Title: Os06g0503400 – Reticulon-like protein in Oryza sativa [Q656J2]

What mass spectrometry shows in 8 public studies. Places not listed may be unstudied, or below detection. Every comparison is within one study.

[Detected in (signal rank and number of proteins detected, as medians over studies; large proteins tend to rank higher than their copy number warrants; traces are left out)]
seed	rank 380 of 6000 (1 study)
leaf	rank 2000 of 7700 (4 studies, 1800 to 6900)
shoot	rank 1800 of 4300 (1 study)
shoot (Oryza sativa with Rhizoctonia solani)	rank 1800 of 4300 (1 study)
cultured cells	rank 1400 of 1900 (1 study)
seedling	rank 2800 of 4200 (1 study)

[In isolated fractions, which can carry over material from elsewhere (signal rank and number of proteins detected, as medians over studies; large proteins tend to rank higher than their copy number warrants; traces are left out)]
mature grain, starch granules	rank 230 of 1200 (1 study)
shoot, extracellular vesicles (Oryza sativa with Rhizoctonia solani)	rank 850 of 3300 (1 study)
shoot, extracellular vesicles	rank 970 of 3900 (1 study)

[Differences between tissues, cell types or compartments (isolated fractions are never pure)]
Oryza sativa; seed vs leaf: 6.7× higher (n=3)